**Proteome changes in Escherichia coli secreting human growth hormone via the DsbA signal peptide (1 to 242 of 485)**

Escherichia coli W3110 Δrha cells expressed human growth hormone fused to the DsbA signal peptide from a rhamnose-inducible vector. The DsbA signal peptide routes proteins co-translationally to the Sec translocon, which exports them to the periplasm. Signal peptidase LepB then cleaves the signal peptide. Cells were induced with 100 µM rhamnose and compared with empty-vector cells treated the same way 16 hours after induction.

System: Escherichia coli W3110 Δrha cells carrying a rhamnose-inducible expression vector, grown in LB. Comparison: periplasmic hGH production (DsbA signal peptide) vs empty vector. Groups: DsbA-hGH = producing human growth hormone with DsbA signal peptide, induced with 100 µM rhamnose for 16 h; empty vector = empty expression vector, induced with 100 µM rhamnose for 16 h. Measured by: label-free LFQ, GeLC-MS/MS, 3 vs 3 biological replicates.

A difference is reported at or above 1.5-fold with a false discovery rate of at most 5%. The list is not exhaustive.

Of 1088 proteins compared, 246 were higher and 239 lower in “DsbA-hGH” than in “empty vector”.

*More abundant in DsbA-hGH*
Phage shock protein A (pspA): 570×, 3/3 agree; Phage shock protein B (pspB): 63×, 3/3 agree; Cell division protein ZapB (zapB): 6.2×, 3/3 agree; PTS system trehalose-specific EIIBC component (treB): 5.8×, 3/3 agree; Intermembrane phospholipid transport system ATP-binding protein MlaF (mlaF): 5.1×, 3/3 agree; Signal peptidase I (lepB): 4.8×, 3/3 agree; Lysine-sensitive aspartokinase 3 (lysC): 4×, 3/3 agree; Acyl-coenzyme A dehydrogenase (fadE): 3.9×, 3/3 agree; Outer membrane porin C (ompC): 3.8×, 3/3 agree; Succinate dehydrogenase iron-sulfur subunit (sdhB): 3.6×, 3/3 agree; PTS system galactitol-specific EIIA component (gatA): 3.4×, 3/3 agree; Pyridoxal phosphate phosphatase YbhA (ybhA): 3.3×, 3/3 agree; Motility protein B (motB): 3.3×, 3/3 agree; L-lactate dehydrogenase (lldD): 3.3×, 3/3 agree; Glutamine synthetase (glnA): 3.2×, 3/3 agree; Lipopolysaccharide export system ATP-binding protein LptB (lptB): 3.1×, 3/3 agree; Membrane protein insertase YidC (yidC): 3×, 3/3 agree; Peptidoglycan-associated lipoprotein (pal): 3×, 3/3 agree; Major outer membrane lipoprotein Lpp (lpp): 2.9×, 3/3 agree.
Magnesium transport protein CorA (corA): 2.8×, 3/3 agree; Inner membrane protein YebE (yebE): 2.8×, 3/3 agree; Protease 7 (ompT): 2.8×, 3/3 agree; Ribulose-phosphate 3-epimerase (rpe): 2.8×, 3/3 agree; Phosphatidylserine decarboxylase proenzyme (psd): 2.8×, 3/3 agree; NAD(P) transhydrogenase subunit alpha (pntA): 2.7×, 3/3 agree; Periplasmic serine endoprotease DegP (degP): 2.7×, 3/3 agree; GTPase ObgE/CgtA (obgE): 2.6×, 3/3 agree; RNA-binding protein Hfq (hfq): 2.6×, 3/3 agree; Zinc chaperone YjiA (yjiA): 2.5×, 3/3 agree; Cytochrome bd-I ubiquinol oxidase subunit 1 (cydA): 2.5×, 3/3 agree; ATP-dependent Clp protease proteolytic subunit (clpP): 2.5×, 3/3 agree; D-methionine-binding lipoprotein MetQ (metQ): 2.5×, 3/3 agree; NADH-quinone oxidoreductase subunit I (nuoI): 2.5×, 3/3 agree; Protein HemY (hemY): 2.5×, 3/3 agree; Probable protease SohB (sohB): 2.4×, 3/3 agree; 4-hydroxy-tetrahydrodipicolinate reductase (dapB): 2.4×, 3/3 agree; Phospholipase A1 (pldA): 2.4×, 3/3 agree; Ribosome maturation factor RimP (rimP): 2.4×, 3/3 agree.
Dihydrolipoyl dehydrogenase (lpdA): 2.4×, 3/3 agree; Large ribosomal subunit protein bL12 (rplL): 2.4×, 3/3 agree; Sulfate adenylyltransferase subunit 1 (cysN): 2.4×, 3/3 agree; Maltoporin (lamB): 2.4×, 3/3 agree; Uncharacterized lipoprotein YeaY (yeaY): 2.4×, 3/3 agree; Dihydrolipoyllysine-residue acetyltransferase component of pyruvate dehydrogenase complex (aceF): 2.4×, 3/3 agree; 2-hydroxy-3-oxopropionate reductase (garR): 2.4×, 3/3 agree; Uncharacterized protein YiaF (yiaF): 2.3×, 3/3 agree; D-alanyl-D-alanine carboxypeptidase DacA (dacA): 2.3×, 3/3 agree; Large ribosomal subunit protein uL5 (rplE): 2.3×, 3/3 agree; Glycine betaine/proline betaine transport system ATP-binding protein ProV (proV): 2.3×, 3/3 agree; Chemotaxis protein CheA (cheA): 2.3×, 3/3 agree; Sulfite reductase [NADPH] flavoprotein alpha-component (cysJ): 2.3×, 3/3 agree; L-cystine transport system ATP-binding protein TcyN (tcyN): 2.2×, 3/3 agree; 3-ketoacyl-CoA thiolase FadI (fadI): 2.2×, 3/3 agree; Protein translocase subunit SecA (secA): 2.2×, 3/3 agree; Outer membrane lipoprotein SlyB (slyB): 2.2×, 3/3 agree; Protein translocase subunit SecD (secD): 2.2×, 3/3 agree; Cell shape-determining protein MreB (mreB): 2.2×, 3/3 agree.
Type II NADH:quinone oxidoreductase (ndh): 2.2×, 3/3 agree; Killing protein KilR (kilR): 2.2×, 3/3 agree; Outer membrane protein assembly factor BamD (bamD): 2.2×, 3/3 agree; Small-conductance mechanosensitive channel (mscS): 2.2×, 3/3 agree.

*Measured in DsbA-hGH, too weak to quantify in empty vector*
Phage shock protein C (pspC): 3/3 replicates; 3-hydroxyadipyl-CoA dehydrogenase (paaH): 3/3 replicates; PTS system galactitol-specific EIIC component (gatC): 3/3 replicates; HTH-type transcriptional regulator IscR (iscR): 3/3 replicates; Bifunctional protein Aas (aas): 3/3 replicates; Hydroxymethylpyrimidine/phosphomethylpyrimidine kinase (thiD): 3/3 replicates; Probable lipoprotein YiaD (yiaD): 3/3 replicates; Flagellar P-ring protein (flgI): 3/3 replicates; Flagellar basal-body rod protein FlgC (flgC): 3/3 replicates; ATP-dependent RNA helicase DeaD (deaD): 3/3 replicates; Lipoprotein-releasing system transmembrane protein LolE (lolE): 3/3 replicates; PTS system glucitol/sorbitol-specific EIIB component (srlE): 3/3 replicates; Dihydroorotate dehydrogenase (quinone) (pyrD): 3/3 replicates; Phosphate import ATP-binding protein PstB (pstB): 3/3 replicates; Ribosomal RNA small subunit methyltransferase A (rsmA): 3/3 replicates; Tol-Pal system protein TolQ (tolQ): 3/3 replicates; 1-phosphofructokinase (fruK): 3/3 replicates; Cytochrome bd-I ubiquinol oxidase subunit 2 (cydB): 3/3 replicates; Cell division coordinator CpoB (cpoB): 3/3 replicates; Galactokinase (galK): 3/3 replicates; [Ribosomal protein uS5]-alanine N-acetyltransferase (rimJ): 3/3 replicates.
Uridine kinase (udk): 3/3 replicates; Holliday junction branch migration complex subunit RuvA (ruvA): 3/3 replicates; Queuine tRNA-ribosyltransferase (tgt): 3/3 replicates; UDP-N-acetyl-D-mannosaminuronic acid transferase (wecG): 3/3 replicates; Probable protein kinase UbiB (ubiB): 3/3 replicates; Fructose-1-phosphate phosphatase YqaB (yqaB): 3/3 replicates; Ferrienterobactin receptor (fepA): 3/3 replicates; Aerobic glycerol-3-phosphate dehydrogenase (glpD): 3/3 replicates; Uncharacterized lipoprotein YgdR (ygdR): 3/3 replicates; Lipoprotein-releasing system transmembrane protein LolC (lolC): 3/3 replicates; Uncharacterized protein YecR (yecR): 3/3 replicates; Biopolymer transport protein ExbB (exbB): 3/3 replicates; tRNA uridine 5-carboxymethylaminomethyl modification enzyme MnmG (mnmG): 3/3 replicates; Ornithine carbamoyltransferase subunit I (argI): 3/3 replicates; Phage shock protein D (pspD): 3/3 replicates; N-acetylneuraminic acid outer membrane channel protein NanC (nanC): 3/3 replicates; HTH-type transcriptional regulator PuuR (puuR): 3/3 replicates; tRNA pseudouridine synthase B (truB): 3/3 replicates; Methionine import ATP-binding protein MetN (metN): 3/3 replicates; Cell shape-determining protein MreC (mreC): 3/3 replicates; Bifunctional ligase/repressor BirA (birA): 3/3 replicates.
L-cystine transporter TcyP (tcyP): 3/3 replicates; Cytosine deaminase (codA): 3/3 replicates; Zinc/cadmium/lead-transporting P-type ATPase (zntA): 3/3 replicates; HTH-type transcriptional regulator GalR (galR): 3/3 replicates; Cell division protein YtfB (ytfB): 3/3 replicates; Uncharacterized protein YidQ (yidQ): 3/3 replicates; Phosphatidylglycerophosphatase C (pgpC): 3/3 replicates; Lipopolysaccharide assembly protein A (lapA): 3/3 replicates; Adenylyl-sulfate kinase (cysC): 3/3 replicates; Sodium/proline symporter (putP): 3/3 replicates; Succinyl-diaminopimelate desuccinylase (dapE): 3/3 replicates; HTH-type transcriptional regulator RpiR (rpiR): 3/3 replicates; GTPase Era (era): 3/3 replicates; Ribosomal large subunit pseudouridine synthase D (rluD): 3/3 replicates; Thiosulfate sulfurtransferase YgaP (ygaP): 3/3 replicates; 5-amino-6-(5-phospho-D-ribitylamino)uracil phosphatase YigB (yigB): 3/3 replicates; Nucleoside permease NupC (nupC): 3/3 replicates; sn-glycerol-3-phosphate import ATP-binding protein UgpC (ugpC): 3/3 replicates; UPF0178 protein YaiI (yaiI): 3/3 replicates.

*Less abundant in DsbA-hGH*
Lysine/arginine/ornithine-binding periplasmic protein (argT): 18×, 3/3 agree; Superoxide dismutase [Mn] (sodA): 15×, 2/2 agree; Uncharacterized protein YgeY (ygeY): 13×, 3/3 agree; D-galactose/methyl-galactoside binding periplasmic protein MglB (mglB): 12×, 3/3 agree; Peptidyl-lysine N-acetyltransferase PatZ (patZ): 10×, 3/3 agree; Phosphopentomutase (deoB): 9.1×, 3/3 agree; L-cystine-binding protein TcyJ (tcyJ): 8.9×, 3/3 agree; Dipeptide-binding protein (dppA): 8.3×, 3/3 agree; Glutamate/aspartate import solute-binding protein (gltI): 8.2×, 3/3 agree; Glutamine-binding periplasmic protein (glnH): 7.7×, 3/3 agree; Glucose-1-phosphatase (agp): 7.7×, 3/3 agree; Universal stress protein A (uspA): 7.5×, 3/3 agree; Malonyl CoA-acyl carrier protein transacylase (fabD): 7.4×, 2/2 agree; 2-iminobutanoate/2-iminopropanoate deaminase (ridA): 7.4×, 3/3 agree; Nitrate/nitrite response regulator protein NarL (narL): 6.7×, 3/3 agree.
Superoxide dismutase [Fe] (sodB): 6.2×, 3/3 agree; Elongation factor P (efp): 6.2×, 3/3 agree; Ribokinase (rbsK): 5.4×, 3/3 agree; S-ribosylhomocysteine lyase (luxS): 5.4×, 3/3 agree; D-mannonate oxidoreductase (uxuB): 5.4×, 2/2 agree; Succinylornithine transaminase (astC): 4.9×, 3/3 agree; Protein FdhE (fdhE): 4.8×, 2/2 agree; Maltose/maltodextrin-binding periplasmic protein (malE): 4.5×, 3/3 agree; Large ribosomal subunit protein bL27 (rpmA): 4.5×, 3/3 agree; Flavodoxin 1 (fldA): 4.5×, 2/2 agree; Chaperone SurA (surA): 4.2×, 3/3 agree; Triosephosphate isomerase (tpiA): 4.2×, 3/3 agree; Uncharacterized oxidoreductase YhhX (yhhX): 4.2×, 3/3 agree; PTS system glucose-specific EIIA component (crr): 4.2×, 3/3 agree; HTH-type transcriptional activator RhaS (rhaS): 4.1×, 3/3 agree.
Malate synthase A (aceB): 4.1×, 3/3 agree; NH(3)-dependent NAD(+) synthetase (nadE): 4.1×, 3/3 agree; Transketolase 2 (tktB): 4.1×, 3/3 agree; Transcriptional regulatory protein PhoP (phoP): 4×, 3/3 agree; N-succinylarginine dihydrolase (astB): 4×, 3/3 agree; Probable transcriptional regulatory protein YebC (yebC): 3.9×, 3/3 agree; Ecotin (eco): 3.8×, 3/3 agree; Oxygen-insensitive NAD(P)H nitroreductase (nfsB): 3.7×, 3/3 agree; Glutathione S-transferase GstA (gstA): 3.6×, 3/3 agree; Ribose import binding protein RbsB (rbsB): 3.5×, 3/3 agree; 3-mercaptopyruvate sulfurtransferase (sseA): 3.4×, 3/3 agree; Dipeptidyl carboxypeptidase (dcp): 3.4×, 3/3 agree; Putative oxidoreductase YgfK (ygfK): 3.4×, 3/3 agree; Putative carbamoyltransferase YgeW (ygeW): 3.4×, 3/3 agree; Mlc titration factor A (mtfA): 3.3×, 3/3 agree.
Flagellin (fliC): 3.3×, 3/3 agree; Gamma-aminobutyraldehyde dehydrogenase (patD): 3.2×, 3/3 agree; Serine/threonine kinase YeaG (yeaG): 3.2×, 3/3 agree; Type I restriction enzyme EcoKI endonuclease subunit (hsdR): 3.2×, 3/3 agree; Putative uric acid sigma-54-dependent transcriptional regulator UacR (uacR): 3.2×, 2/2 agree; Protein YrdA (yrdA): 3.1×, 3/3 agree; Uncharacterized lipoprotein YgdI (ygdI): 3×, 3/3 agree; RNA-binding protein YhbY (yhbY): 3×, 3/3 agree; Iron-sulfur cluster insertion protein ErpA (erpA): 2.9×, 3/3 agree; 2-dehydro-3-deoxygluconokinase (kdgK): 2.9×, 3/3 agree; N-succinylglutamate 5-semialdehyde dehydrogenase (astD): 2.9×, 3/3 agree; Transcription termination/antitermination protein NusG (nusG): 2.8×, 3/3 agree; Methionine aminopeptidase (map): 2.8×, 3/3 agree; Transcriptional repressor IclR (iclR): 2.8×, 2/2 agree; FKBP-type peptidyl-prolyl cis-trans isomerase SlyD (slyD): 2.7×, 3/3 agree.
Small ribosomal subunit protein bS21 (rpsU): 2.7×, 3/3 agree.

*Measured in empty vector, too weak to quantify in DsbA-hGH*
Uncharacterized protein YggL (yggL): 3/3 replicates; Glycine cleavage system H protein (gcvH): 3/3 replicates; HTH-type transcriptional activator RhaR (rhaR): 3/3 replicates; NAD(P)H dehydrogenase (quinone) (wrbA): 3/3 replicates; Deoxyribose-phosphate aldolase (deoC): 3/3 replicates; Uncharacterized protein YbeL (ybeL): 3/3 replicates; Ribosome-recycling factor (frr): 3/3 replicates; Mannose-6-phosphate isomerase (manA): 3/3 replicates.
2-methylcitrate synthase (prpC): 3/3 replicates; Thiosulfate-binding protein (cysP): 3/3 replicates; Pyridoxine/pyridoxamine 5'-phosphate oxidase (pdxH): 3/3 replicates; RecBCD enzyme subunit RecC (recC): 3/3 replicates; Elongation factor P-like protein (yeiP): 3/3 replicates; 7-cyano-7-deazaguanine synthase (queC): 3/3 replicates; Free methionine-R-sulfoxide reductase (msrC): 3/3 replicates; Acetyl esterase (aes): 3/3 replicates.
Glutaredoxin 2 (grxB): 3/3 replicates; FMN-dependent NADH:quinone oxidoreductase (azoR): 3/3 replicates; Aldehyde reductase YahK (yahK): 3/3 replicates; Bifunctional polyhydroxybutyrate synthase / ABC transporter periplasmic binding protein (ydcS): 3/3 replicates; dITP/XTP pyrophosphatase (rdgB): 3/3 replicates; NADPH-dependent curcumin reductase (curA): 3/3 replicates; Probable multidrug ABC transporter permease YbhS (ybhS): 3/3 replicates; Thioredoxin 1 (trxA): 3/3 replicates.
Peroxiredoxin OsmC (osmC): 3/3 replicates; RNA polymerase sigma factor FliA (fliA): 3/3 replicates; Large ribosomal subunit protein bL31 (rpmE): 3/3 replicates; Argininosuccinate lyase (argH): 3/3 replicates; Regulator of sigma D (rsd): 3/3 replicates; Probable quinol monooxygenase YgiN (ygiN): 3/3 replicates; UvrABC system protein B (uvrB): 3/3 replicates; Thymidine phosphorylase (deoA): 3/3 replicates.
Protease HtpX (htpX): 3/3 replicates; Regulator of ribonuclease activity B (rraB): 3/3 replicates; Molybdate-binding protein ModA (modA): 3/3 replicates; Putative xanthine dehydrogenase FAD-binding subunit XdhB (xdhB): 3/3 replicates; Histidine-binding periplasmic protein (hisJ): 3/3 replicates; Diaminopropionate ammonia-lyase (ygeX): 3/3 replicates; Spermidine/putrescine-binding periplasmic protein (potD): 3/3 replicates; Galactofuranose-binding protein YtfQ (ytfQ): 3/3 replicates.
UPF0339 protein YegP (yegP): 3/3 replicates; Peptidyl-prolyl cis-trans isomerase B (ppiB): 3/3 replicates; Putative acid--amine ligase YgiC (ygiC): 3/3 replicates; N-methyl-L-tryptophan oxidase (solA): 3/3 replicates; sn-glycerol-3-phosphate-binding periplasmic protein UgpB (ugpB): 3/3 replicates; RNA polymerase-binding transcription factor DksA (dksA): 3/3 replicates; Probable pyruvate-flavodoxin oxidoreductase (ydbK): 3/3 replicates; Putative protein JayE (jayE): 3/3 replicates.
Tol-Pal system protein TolB (tolB): 3/3 replicates; Type IV methyl-directed restriction enzyme EcoKMrr (mrr): 3/3 replicates; Guanylate kinase (gmk): 3/3 replicates; Endolytic peptidoglycan transglycosylase RlpA (rlpA): 3/3 replicates; Uncharacterized protein YjaG (yjaG): 3/3 replicates; Cysteine--tRNA ligase (cysS): 3/3 replicates; Glutamate--cysteine ligase (gshA): 3/3 replicates; Probable transcriptional regulatory protein YeeN (yeeN): 3/3 replicates.
Hydroxyacylglutathione hydrolase GloC (gloC): 3/3 replicates; Uncharacterized J domain-containing protein DjlC (djlC): 3/3 replicates; Osmotically-inducible protein Y (osmY): 3/3 replicates.

The phage shock response dominates the increases: PspA and PspB rise strongly and PspC is detected only in producing cells. Signal peptidase LepB and the membrane insertase YidC are also higher. Many periplasmic solute-binding proteins (ArgT, MglB, TcyJ, DppA, GltI, GlnH, MalE) fall, which could reflect reduced synthesis or loss of periplasmic contents from stressed cells.